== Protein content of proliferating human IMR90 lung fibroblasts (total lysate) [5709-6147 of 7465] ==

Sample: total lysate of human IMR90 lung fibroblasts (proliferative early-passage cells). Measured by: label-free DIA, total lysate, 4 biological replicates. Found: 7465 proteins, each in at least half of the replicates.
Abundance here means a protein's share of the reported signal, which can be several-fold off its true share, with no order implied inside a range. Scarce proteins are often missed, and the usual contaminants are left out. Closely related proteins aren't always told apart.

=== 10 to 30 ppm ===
  ABCA1 – P-type phospholipid transporter
  ABCB6 – ATP-binding cassette sub-family B member 6
  ABCC5 – ATP-binding cassette sub-family C member 5
  ACAD10 – Acyl-CoA dehydrogenase family member 10
  ACAD11 – Acyl-CoA dehydrogenase family member 11
  ADAM19 – Disintegrin and metalloproteinase domain-containing protein 19
  ADARB1 – Double-stranded RNA-specific editase 1
  ADCY3 – Adenylate cyclase type 3
  ADGRL2 – Adhesion G protein-coupled receptor L2
  ADIPOR1 – Adiponectin receptor protein 1
  AGA – N(4)-(beta-N-acetylglucosaminyl)-L-asparaginase
  AGAP3 – Arf-GAP with GTPase, ANK repeat and PH domain-containing protein 3
  AHCYL2 – Adenosylhomocysteinase 3
  AHR – Aryl hydrocarbon receptor
  AKAP10 – A-kinase anchor protein 10, mitochondrial
  AKAP11 – A-kinase anchor protein 11
  AKAP12 – A-kinase anchor protein 12
  AKAP17A – A-kinase anchor protein 17A
  AKAP9 – A-kinase anchor protein 9
  AKTIP – AKT-interacting protein
  ALKBH3 – Alpha-ketoglutarate-dependent dioxygenase alkB homolog 3
  AMOTL2 – Angiomotin-like protein 2
  ANKRD13D – Ankyrin repeat domain-containing protein 13D
  ANKRD17 – Ankyrin repeat domain-containing protein 17
  ANKZF1 – tRNA endonuclease ANKZF1
  AP5Z1 – AP-5 complex subunit zeta-1
  APBB2 – Amyloid beta precursor protein binding family B member 2
  APOOL – MICOS complex subunit MIC27
  APTX – Aprataxin
  ARFGEF1 – Brefeldin A-inhibited guanine nucleotide-exchange protein 1
  ARFGEF2 – Brefeldin A-inhibited guanine nucleotide-exchange protein 2
  ARHGAP21 – Rho GTPase-activating protein 21
  ARHGAP22 – Rho GTPase-activating protein 22
  ARID1B – AT-rich interactive domain-containing protein 1B
  ARID2 – AT-rich interactive domain-containing protein 2
  ASH2L – Set1/Ash2 histone methyltransferase complex subunit ASH2
  ASPM – Abnormal spindle-like microcephaly-associated protein
  ATG2B – Autophagy-related protein 2 homolog B
  ATP9B – Probable phospholipid-transporting ATPase IIB
  ATRX – Transcriptional regulator ATRX
  ATXN1L – Ataxin-1-like
  AZGP1 – Zinc-alpha-2-glycoprotein
  BANP – Protein BANP
  BCKDHB – 2-oxoisovalerate dehydrogenase subunit beta, mitochondrial
  BLZF1 – Golgin-45
  BNIP3L – BCL2/adenovirus E1B 19 kDa protein-interacting protein 3-like
  BRD4 – Bromodomain-containing protein 4
  BRD8 – Bromodomain-containing protein 8
  BRMS1 – Breast cancer metastasis-suppressor 1
  BTBD9 – BTB/POZ domain-containing protein 9
  C19orf47 – Uncharacterized protein C19orf47
  C1orf43 – Protein C1orf43
  C2CD2 – C2 domain-containing protein 2
  C2orf49 – Ashwin
  C3orf38 – Uncharacterized protein C3orf38
  C5orf24 – UPF0461 protein C5orf24
  C7orf25 – UPF0415 protein C7orf25
  CAAP1 – Caspase activity and apoptosis inhibitor 1
  CAB39L – Calcium-binding protein 39-like
  CACNB3 – Voltage-dependent L-type calcium channel subunit beta-3
  CALB2 – Calretinin
  CAMK4 – Calcium/calmodulin-dependent protein kinase type IV
  CAMLG – Guided entry of tail-anchored proteins factor CAMLG
  CAND2 – Cullin-associated NEDD8-dissociated protein 2
  CARNMT1 – Carnosine N-methyltransferase
  CASKIN2 – Caskin-2
  CBX8 – Chromobox protein homolog 8
  CCDC127 – Coiled-coil domain-containing protein 127
  CCDC59 – Thyroid transcription factor 1-associated protein 26
  CCDC85C – Coiled-coil domain-containing protein 85C
  CCDC92 – Coiled-coil domain-containing protein 92
  CCNT1 – Cyclin-T1
  CD109 – CD109 antigen
  CDAN1 – Codanin-1
  CDC40 – Pre-mRNA-processing factor 17
  CDC42EP2 – Cdc42 effector protein 2
  CDC45 – Cell division control protein 45 homolog
  CDCA8 – Borealin
  CDIN1 – CDAN1-interacting nuclease 1
  CDK14 – Cyclin-dependent kinase 14
  CDKN2AIPNL – CDKN2AIP N-terminal-like protein
  CENPH – Centromere protein H
  CEP192 – Centrosomal protein of 192 kDa
  CEP41 – Centrosomal protein of 41 kDa
  CEP44 – Centrosomal protein of 44 kDa
  CES2 – Cocaine esterase
  CFDP1 – Craniofacial development protein 1
  CHAF1A – Chromatin assembly factor 1 subunit A
  CHD2 – Chromodomain-helicase-DNA-binding protein 2
  CHST12 – Carbohydrate sulfotransferase 12
  CLGN – Calmegin
  CNOT11 – CCR4-NOT transcription complex subunit 11
  CNOT8 – CCR4-NOT transcription complex subunit 8
  COA7 – Cytochrome c oxidase assembly factor 7
  COL7A1 – Collagen alpha-1(VII) chain
  COP1 – E3 ubiquitin-protein ligase COP1
  COQ5 – 2-methoxy-6-polyprenyl-1,4-benzoquinol methylase, mitochondrial
  COQ7 – 5-demethoxyubiquinone hydroxylase, mitochondrial
  CPEB4 – Cytoplasmic polyadenylation element-binding protein 4
  CSGALNACT2 – Chondroitin sulfate N-acetylgalactosaminyltransferase 2
  CST3 – Cystatin-C
  CUEDC2 – CUE domain-containing protein 2
  DCLK2 – Serine/threonine-protein kinase DCLK2
  DENND5A – DENN domain-containing protein 5A
  DGAT1 – Diacylglycerol O-acyltransferase 1
  DHODH – Dihydroorotate dehydrogenase (quinone), mitochondrial
  DHX57 – Putative ATP-dependent RNA helicase DHX57
  DICER1 – Endoribonuclease Dicer
  DIRAS1 – GTP-binding protein Di-Ras1
  DMAC1 – Distal membrane-arm assembly complex protein 1
  DNAJB12 – DnaJ homolog subfamily B member 12
  DNAJC1 – DnaJ homolog subfamily C member 1
  DNAJC19 – Mitochondrial import inner membrane translocase subunit TIM14
  DNAJC2 – DnaJ homolog subfamily C member 2
  DNTTIP2 – Deoxynucleotidyltransferase terminal-interacting protein 2
  DOCK1 – Dedicator of cytokinesis 1
  DPH2 – 2-(3-amino-3-carboxypropyl)histidine synthase subunit 2
  DPP8 – Dipeptidyl peptidase 8
  DSTYK – Dual serine/threonine and tyrosine protein kinase
  EDEM1 – ER degradation-enhancing alpha-mannosidase-like protein 1
  EDNRA – Endothelin-1 receptor
  EEF1AKMT2 – EEF1A lysine methyltransferase 2
  EHBP1 – EH domain-binding protein 1
  EIF2AK3 – Eukaryotic translation initiation factor 2-alpha kinase 3
  EIF2D – Eukaryotic translation initiation factor 2D
  ELK1 – ETS domain-containing protein Elk-1
  EMP3 – Epithelial membrane protein 3
  EPB41 – Protein 4.1
  ERBB2 – Receptor tyrosine-protein kinase erbB-2
  EVI5L – EVI5-like protein
  FAM177A1 – Protein FAM177A1
  FAM3A – Protein FAM3A
  FAM83D – Protein FAM83D
  FAM89B – Leucine repeat adapter protein 25
  FANCI – Fanconi anemia group I protein
  FASTK – Fas-activated serine/threonine kinase
  FBXL15 – F-box/LRR-repeat protein 15
  FBXL20 – F-box/LRR-repeat protein 20
  FERMT1 – Fermitin family homolog 1
  FGD1 – FYVE, RhoGEF and PH domain-containing protein 1
  FGGY – FGGY carbohydrate kinase domain-containing protein
  FILIP1L – Filamin A-interacting protein 1-like
  FIP1L1 – Pre-mRNA 3'-end-processing factor FIP1
  FNBP1 – Formin-binding protein 1
  FST – Follistatin
  FUCA1 – Tissue alpha-L-fucosidase
  FUT8 – Alpha-(1,6)-fucosyltransferase
  GABARAPL1 – Gamma-aminobutyric acid receptor-associated protein-like 1
  GALNT10 – Polypeptide N-acetylgalactosaminyltransferase 10
  GALNT3 – Polypeptide N-acetylgalactosaminyltransferase 3
  GATB – Glutamyl-tRNA(Gln) amidotransferase subunit B, mitochondrial
  GDAP2 – Ganglioside-induced differentiation-associated protein 2
  GHDC – GH3 domain-containing protein
  GID4 – Glucose-induced degradation protein 4 homolog
  GJC1 – Gap junction gamma-1 protein
  GLE1 – mRNA export factor GLE1
  GOLM2 – Protein GOLM2
  GSE1 – Genetic suppressor element 1
  GTF2F1 – General transcription factor IIF subunit 1
  GUF1 – Translation factor GUF1, mitochondrial
  HACD4 – Very-long-chain (3R)-3-hydroxyacyl-CoA dehydratase 4
  HAS2 – Hyaluronan synthase 2
  HAUS5 – HAUS augmin-like complex subunit 5
  HEATR5B – HEAT repeat-containing protein 5B
  HECA – Headcase protein homolog
  HELZ – Probable helicase with zinc finger domain
  HEXIM1 – Protein HEXIM1
  HMGN2 – Non-histone chromosomal protein HMG-17
  HMGXB3 – HMG domain-containing protein 3
  HPS5 – BLOC-2 complex member HPS5
  HSD17B7 – 3-keto-steroid reductase/17-beta-hydroxysteroid dehydrogenase 7
  ICAM5 – Intercellular adhesion molecule 5
  IFIT1 – Antiviral innate immune response effector IFIT1
  IFT74 – Intraflagellar transport protein 74 homolog
  IFT80 – Intraflagellar transport protein 80 homolog
  IFT81 – Intraflagellar transport protein 81 homolog
  IGF1R – Insulin-like growth factor 1 receptor
  IL4R – Interleukin-4 receptor subunit alpha
  INAFM2 – Putative transmembrane protein INAFM2
  INPP5K – Inositol polyphosphate 5-phosphatase K
  INTS15 – Integrator complex subunit 15
  INTS2 – Integrator complex subunit 2
  INTS9 – Integrator complex subunit 9
  IP6K1 – Inositol hexakisphosphate kinase 1
  IQSEC1 – IQ motif and SEC7 domain-containing protein 1
  IRAG1 – Inositol 1,4,5-triphosphate receptor associated 1
  IRF3 – Interferon regulatory factor 3
  JMJD4 – 2-oxoglutarate and iron-dependent oxygenase JMJD4
  KCMF1 – E3 ubiquitin-protein ligase KCMF1
  KCTD17 – BTB/POZ domain-containing protein KCTD17
  KCTD21 – BTB/POZ domain-containing protein KCTD21
  KDM1B – Lysine-specific histone demethylase 2
  KDM4A – Lysine-specific demethylase 4A
  KDM5B – Lysine-specific demethylase 5B
  KDM5C – Lysine-specific demethylase 5C
  KIAA0930 – Uncharacterized protein KIAA0930
  KIF15 – Kinesin-like protein KIF15
  KIF1B – Kinesin-like protein KIF1B
  KIF3A – Kinesin-like protein KIF3A
  KIFAP3 – Kinesin-associated protein 3
  KLF12 – Krueppel-like factor 12
  KPTN – KICSTOR complex protein kaptin
  LACC1 – Purine nucleoside phosphorylase LACC1
  LATS1 – Serine/threonine-protein kinase LATS1
  LIG4 – DNA ligase 4
  LPIN1 – Phosphatidate phosphatase LPIN1
  LRCH1 – Leucine-rich repeat and calponin homology domain-containing protein 1
  LRCH2 – Leucine-rich repeat and calponin homology domain-containing protein 2
  LRP11 – Low-density lipoprotein receptor-related protein 11
  LRRC41 – Leucine-rich repeat-containing protein 41
  LTBR – Tumor necrosis factor receptor superfamily member 3
  LYAR – Cell growth-regulating nucleolar protein
  LZTR1 – Leucine-zipper-like transcriptional regulator 1
  MADD – MAP kinase-activating death domain protein
  MAN1A1 – Mannosyl-oligosaccharide 1,2-alpha-mannosidase IA
  MAP3K20 – Mitogen-activated protein kinase kinase kinase 20
  MAP3K7 – Mitogen-activated protein kinase kinase kinase 7
  MAP4K2 – Mitogen-activated protein kinase kinase kinase kinase 2
  MAP7D3 – MAP7 domain-containing protein 3
  MAPKBP1 – Mitogen-activated protein kinase-binding protein 1
  MARF1 – Meiosis regulator and mRNA stability factor 1
  MARK3 – MAP/microtubule affinity-regulating kinase 3
  MCFD2 – Multiple coagulation factor deficiency protein 2
  MCOLN1 – Mucolipin-1
  MDC1 – Mediator of DNA damage checkpoint protein 1
  MED27 – Mediator of RNA polymerase II transcription subunit 27
  MEF2D – Myocyte-specific enhancer factor 2D
  MFAP3 – Microfibril-associated glycoprotein 3
  MICU2 – Calcium uptake protein 2, mitochondrial
  MKI67 – Proliferation marker protein Ki-67
  MLYCD – Malonyl-CoA decarboxylase, mitochondrial
  MMP1 – Interstitial collagenase
  MOB3C – MOB kinase activator 3C
  MOCS3 – Adenylyltransferase and sulfurtransferase MOCS3
  MRFAP1 – MORF4 family-associated protein 1
  MRM1 – rRNA methyltransferase 1, mitochondrial
  MRPL42 – Large ribosomal subunit protein mL42
  MTARC2 – Mitochondrial amidoxime reducing component 2
  MTCL2 – Microtubule cross-linking factor 2
  MTO1 – 5-taurinomethyluridine-[tRNA] synthase subunit MTO1, mitochondrial
  MYCBP2 – E3 ubiquitin-protein ligase MYCBP2
  MYO9A – Unconventional myosin-IXa
  NAGLU – Alpha-N-acetylglucosaminidase
  NCAPD3 – Condensin-2 complex subunit D3
  NCOR1 – Nuclear receptor corepressor 1
  NDOR1 – NADPH-dependent diflavin oxidoreductase 1
  NEDD1 – Protein NEDD1
  NFATC4 – Nuclear factor of activated T-cells, cytoplasmic 4
  NHEJ1 – Non-homologous end-joining factor 1
  NIPA2 – Magnesium transporter NIPA2
  NKRF – NF-kappa-B-repressing factor
  NR2C2 – Nuclear receptor subfamily 2 group C member 2
  NRAP – Nebulin-related-anchoring protein
  NRBF2 – Nuclear receptor-binding factor 2
  NRK – Nik-related protein kinase
  NSD3 – Histone-lysine N-methyltransferase NSD3
  NSMCE4A – Non-structural maintenance of chromosomes element 4 homolog A
  NSRP1 – Nuclear speckle splicing regulatory protein 1
  NUS1 – Dehydrodolichyl diphosphate synthase complex subunit NUS1
  OBSL1 – Obscurin-like protein 1
  OGFOD1 – Prolyl 3-hydroxylase OGFOD1
  OSBPL1A – Oxysterol-binding protein-related protein 1
  OSBPL2 – Oxysterol-binding protein-related protein 2
  OXR1 – Oxidation resistance protein 1
  PAAT – ATPase PAAT
  PARD3B – Partitioning defective 3 homolog B
  PARG – Poly(ADP-ribose) glycohydrolase
  PARP12 – Protein mono-ADP-ribosyltransferase PARP12
  PBRM1 – Protein polybromo-1
  PBX1 – Pre-B-cell leukemia transcription factor 1
  PCIF1 – mRNA (2'-O-methyladenosine-N(6)-)-methyltransferase
  PCNX3 – Pecanex-like protein 3
  PCYOX1L – Prenylcysteine oxidase 1-like
  PEX16 – Peroxisomal membrane protein PEX16
  PFN3 – Profilin-3
  PHC3 – Polyhomeotic-like protein 3
  PHETA1 – Sesquipedalian-1
  PHF14 – PHD finger protein 14
  PHF2 – Lysine-specific demethylase PHF2
  PHF20L1 – PHD finger protein 20-like protein 1
  PHKA1 – Phosphorylase b kinase regulatory subunit alpha, skeletal muscle isoform
  PITPNM1 – Membrane-associated phosphatidylinositol transfer protein 1
  PKP4 – Plakophilin-4
  PLD1 – Phospholipase D1
  PLEKHA1 – Pleckstrin homology domain-containing family A member 1
  PLEKHJ1 – Pleckstrin homology domain-containing family J member 1
  POLR3F – DNA-directed RNA polymerase III subunit RPC6
  POMT1 – Protein O-mannosyl-transferase 1
  POT1 – Protection of telomeres protein 1
  PPIP5K2 – Inositol hexakisphosphate and diphosphoinositol-pentakisphosphate kinase
  PRPF18 – Pre-mRNA-splicing factor 18
  PRRC2A – Protein PRRC2A
  PRRC2B – Protein PRRC2B
  PRXL2C – Peroxiredoxin-like 2C
  PSD3 – PH and SEC7 domain-containing protein 3
  PTPMT1 – Phosphatidylglycerophosphatase and protein-tyrosine phosphatase 1
  PTPN13 – Tyrosine-protein phosphatase non-receptor type 13
  PTPRG – Receptor-type tyrosine-protein phosphatase gamma
  PXMP4 – Peroxisomal membrane protein 4
  R3HCC1 – R3H and coiled-coil domain-containing protein 1
  RAB2B – Ras-related protein Rab-2B
  RAPGEF2 – Rap guanine nucleotide exchange factor 2
  RASSF8 – Ras association domain-containing protein 8
  RBL2 – Retinoblastoma-like protein 2
  RBM45 – RNA-binding protein 45
  RBM6 – RNA-binding protein 6
  RDH13 – Retinol dehydrogenase 13
  REEP3 – Receptor expression-enhancing protein 3
  RELL1 – RELT-like protein 1
  RGS12 – Regulator of G-protein signaling 12
  RGS19 – Regulator of G-protein signaling 19
  RIC1 – Guanine nucleotide exchange factor subunit RIC1
  RIF1 – Telomere-associated protein RIF1
  RIOK2 – Serine/threonine-protein kinase RIO2
  RNF41 – E3 ubiquitin-protein ligase NRDP1
  RPAP2 – Putative RNA polymerase II subunit B1 CTD phosphatase RPAP2
  RPRD2 – Regulation of nuclear pre-mRNA domain-containing protein 2
  RPS6KB2 – Ribosomal protein S6 kinase beta-2
  RPUSD3 – Mitochondrial mRNA pseudouridine synthase RPUSD3
  RRP36 – Ribosomal RNA processing protein 36 homolog
  RSBN1 – Lysine-specific demethylase 9
  RSF1 – Remodeling and spacing factor 1
  RTN1 – Reticulon-1
  RUFY2 – RUN and FYVE domain-containing protein 2
  RUSC1 – AP-4 complex accessory subunit RUSC1
  SAMD4A – Protein Smaug homolog 1
  SCAF8 – SR-related and CTD-associated factor 8
  SCYL3 – Protein-associating with the carboxyl-terminal domain of ezrin
  SDC2 – Syndecan-2
  SDHAF2 – Succinate dehydrogenase assembly factor 2, mitochondrial
  SECISBP2 – Selenocysteine insertion sequence-binding protein 2
  SEMA3F – Semaphorin-3F
  SENP1 – Sentrin-specific protease 1
  SERPINF1 – Pigment epithelium-derived factor
  SETMAR – Histone-lysine N-methyltransferase SETMAR
  SGCB – Beta-sarcoglycan
  SGMS2 – Phosphatidylcholine:ceramide cholinephosphotransferase 2
  SH3RF1 – E3 ubiquitin-protein ligase SH3RF1
  SHB – SH2 domain-containing adapter protein B
  SIN3B – Paired amphipathic helix protein Sin3b
  SIRT1 – NAD-dependent protein deacetylase sirtuin-1
  SIRT5 – NAD-dependent protein deacylase sirtuin-5, mitochondrial
  SKA1 – SKA complex subunit 1
  SLC12A6 – Solute carrier family 12 member 6
  SLC20A2 – Sodium-dependent phosphate transporter 2
  SLC22A4 – Solute carrier family 22 member 4
  SLC25A15 – Mitochondrial ornithine transporter 1
  SLC35E1 – Solute carrier family 35 member E1
  SLC35E2B – Solute carrier family 35 member E2B
  SLC9A6 – Sodium/hydrogen exchanger 6
  SLU7 – Pre-mRNA-splicing factor SLU7
  SLX9 – Ribosome biogenesis protein SLX9 homolog
  SMCR8 – Guanine nucleotide exchange protein SMCR8
  SMG5 – Nonsense-mediated mRNA decay factor SMG5
  SMG8 – Nonsense-mediated mRNA decay factor SMG8
  SMPDL3A – Cyclic GMP-AMP phosphodiesterase SMPDL3A
  SNX14 – Sorting nexin-14
  SOS2 – Son of sevenless homolog 2
  SPECC1L – Cytospin-A
  SPG11 – Spatacsin
  SPIRE1 – Protein spire homolog 1
  SRPX – Sushi repeat-containing protein SRPX
  ST7 – Suppression of tumorigenicity 7
  STARD7 – StAR-related lipid transfer protein 7, mitochondrial
  STC2 – Stanniocalcin-2
  STK11 – Serine/threonine-protein kinase STK11
  STK17B – Serine/threonine-protein kinase 17B
  STX18 – Syntaxin-18
  STX2 – Syntaxin-2
  SYNE1 – Nesprin-1
  SYTL2 – Synaptotagmin-like protein 2
  TACC2 – Transforming acidic coiled-coil-containing protein 2
  TANGO6 – Transport and Golgi organization protein 6 homolog
  TARBP1 – tRNA (guanosine(18)-2'-O)-methyltransferase TARBP1
  TARBP2 – RISC-loading complex subunit TARBP2
  TBC1D8B – TBC1 domain family member 8B
  TCF12 – Transcription factor 12
  TDRD3 – Tudor domain-containing protein 3
  TEFM – Transcription elongation factor, mitochondrial
  TENM4 – Teneurin-4
  TERF2 – Telomeric repeat-binding factor 2
  TFDP1 – Transcription factor Dp-1
  TIMELESS – Protein timeless homolog
  TIMM10B – Mitochondrial import inner membrane translocase subunit Tim10 B
  TLE1 – Transducin-like enhancer protein 1
  TMEM132A – Transmembrane protein 132A
  TMEM209 – Transmembrane protein 209
  TMEM44 – Transmembrane protein 44
  TMSB4X – Thymosin beta-4
  TNFAIP2 – Tumor necrosis factor alpha-induced protein 2
  TNFAIP3 – Tumor necrosis factor alpha-induced protein 3
  TP53BP2 – Apoptosis-stimulating of p53 protein 2
  TPX2 – Targeting protein for Xklp2
  TRAF1 – TNF receptor-associated factor 1
  TRAF6 – TNF receptor-associated factor 6
  TRAPPC14 – Trafficking protein particle complex subunit 14
  TRIM24 – Transcription intermediary factor 1-alpha
  TRIM26 – Tripartite motif-containing protein 26
  TRIM5 – Tripartite motif-containing protein 5
  TRIP11 – Thyroid receptor-interacting protein 11
  TRPC4 – Short transient receptor potential channel 4
  TRPV4 – Transient receptor potential cation channel subfamily V member 4
  TSEN34 – tRNA-splicing endonuclease subunit Sen34
  TSHZ3 – Teashirt homolog 3
  TTC3 – E3 ubiquitin-protein ligase TTC3
  TTL – Tubulin--tyrosine ligase
  TUT4 – Terminal uridylyltransferase 4
  TYK2 – Non-receptor tyrosine-protein kinase TYK2
  TYW5 – tRNA wybutosine-synthesizing protein 5
  UBAC1 – Ubiquitin-associated domain-containing protein 1
  UBE2G1 – Ubiquitin-conjugating enzyme E2 G1
  UBE3B – Ubiquitin-protein ligase E3B
  UBQLN4 – Ubiquilin-4
  UBR5 – E3 ubiquitin-protein ligase UBR5
  ULK1 – Serine/threonine-protein kinase ULK1
  UNC119B – Protein unc-119 homolog B
  URGCP – Up-regulator of cell proliferation
  USP1 – Ubiquitin carboxyl-terminal hydrolase 1
  USP3 – Ubiquitin carboxyl-terminal hydrolase 3
  USP36 – Ubiquitin carboxyl-terminal hydrolase 36
  UTP3 – Something about silencing protein 10
  VPS8 – Vacuolar protein sorting-associated protein 8 homolog
  VWA1 – von Willebrand factor A domain-containing protein 1
  WDFY3 – WD repeat and FYVE domain-containing protein 3
  WIPF1 – WAS/WASL-interacting protein family member 1
  WSB2 – WD repeat and SOCS box-containing protein 2
  XPC – DNA repair protein complementing XP-C cells
  YBEY – Endoribonuclease YbeY
  ZC3H18 – Zinc finger CCCH domain-containing protein 18
  ZCCHC8 – Zinc finger CCHC domain-containing protein 8
  ZDHHC6 – Palmitoyltransferase ZDHHC6
  ZFC3H1 – Zinc finger C3H1 domain-containing protein
  ZFHX4 – Zinc finger homeobox protein 4
  ZFYVE16 – Zinc finger FYVE domain-containing protein 16
  ZNF22 – Zinc finger protein 22
  ZNF281 – Zinc finger protein 281
  ZNF384 – Zinc finger protein 384
  ZNFX1 – NFX1-type zinc finger-containing protein 1
  ZSWIM8 – Zinc finger SWIM domain-containing protein 8